## Rattus norvegicus Vil1, Villin-1

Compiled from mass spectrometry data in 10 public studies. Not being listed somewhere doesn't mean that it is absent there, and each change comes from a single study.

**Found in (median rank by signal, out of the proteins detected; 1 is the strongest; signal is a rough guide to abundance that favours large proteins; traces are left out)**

  INS-1 cells: no. 120 of 5000 (1 study)
  urine: no. 90 of 1900 (1 study)
  kidney tubules: no. 250 of 5900 (1 study)
  colon: no. 160 of 1800 (1 study)
  kidney: no. 280 of 5100 (3 studies, 190 to 390)
  glomerulus: no. 400 of 6200 (1 study)
  heart primordium: no. 880 of 7200 (1 study)
  INS-1E cells: no. 880 of 6300 (2 studies, 260 to 1500)
  primitive heart tube: no. 1400 of 7100 (1 study)

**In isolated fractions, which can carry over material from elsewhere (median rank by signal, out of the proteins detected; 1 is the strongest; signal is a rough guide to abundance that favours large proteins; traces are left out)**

  outer renal cortex, depleted of abundant proteins: no. 160 of 1500 (1 study)
  juxtamedullary renal cortex, depleted of abundant proteins: no. 160 of 1500 (1 study)
  INS-1E cells, cytoplasm: no. 830 of 6800 (1 study)

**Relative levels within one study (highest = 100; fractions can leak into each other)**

  kidney 100, lung 1, testis 1
  fractions of INS-1E cells: cytoplasm 100, whole 40, nucleus 9, membranes 7

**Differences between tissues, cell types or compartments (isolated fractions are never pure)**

  Rattus norvegicus INS-1E cells; cytoplasm vs total lysate: 1.9x higher (n=3)
  Rattus norvegicus INS-1E cells; membrane fraction vs total lysate: 7.4x lower (n=3)
  Rattus norvegicus INS-1E cells; nucleus vs total lysate: 4.5x lower (n=3)
  Rattus norvegicus; kidney vs liver: quantified only in kidney (n=3)
  Rattus norvegicus; lung vs kidney: 80x lower (n=4)
  Rattus norvegicus; testis vs kidney: 85x lower (n=4)